ABI1 (Uncharacterized protein), Cavia porcellus

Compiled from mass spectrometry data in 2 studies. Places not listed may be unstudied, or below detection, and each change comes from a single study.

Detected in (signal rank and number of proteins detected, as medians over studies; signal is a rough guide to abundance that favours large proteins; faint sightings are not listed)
- choroid | #1600 of 6700 (1 study)
- sclera | #1700 of 6100 (1 study)
- retina | #1900 of 6600 (1 study)

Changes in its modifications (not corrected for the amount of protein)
- S222 phosphorylation (XP_013000469.1): aortic constriction plus isoproterenol heart failure vs sham control [left ventricle free wall of guinea pig hearts]: 1.7-fold lower (n=4)
- S231 phosphorylation (XP_013000469.1): aortic constriction plus isoproterenol heart failure vs sham control [left ventricle free wall of guinea pig hearts]: 1.6-fold lower (n=4)